cmaX, Divalent cation transporter CmaX, Pseudomonas aeruginosa

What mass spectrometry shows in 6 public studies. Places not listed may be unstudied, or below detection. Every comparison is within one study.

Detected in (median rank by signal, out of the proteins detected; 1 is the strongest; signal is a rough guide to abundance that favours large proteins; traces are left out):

• cultured cells [no. 1600 of 4100 (3 studies, 1100 to 2200)]
• cultured cells (Pseudomonas aeruginosa with Pseudomonas phage WCHPA-P1) [no. 1900 of 3400 (1 study)]

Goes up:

• carbenicillin (4 h) vs untreated 4 h control — Pseudomonas aeruginosa clinical isolate LESB58 grown in cation-adjusted Mueller-Hinton broth — 4.7x (n=4)

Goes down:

• oxaborole-resistant mutant 7 vs wild type — Pseudomonas aeruginosa cultured in LB medium to early stationary phase — 1.7x (n=4)
• nutrient-replete growth vs 48 h nitrogen starvation — Pseudomonas aeruginosa UCBPP-PA14 cells in MOPS minimal medium — 2.6x (n=4)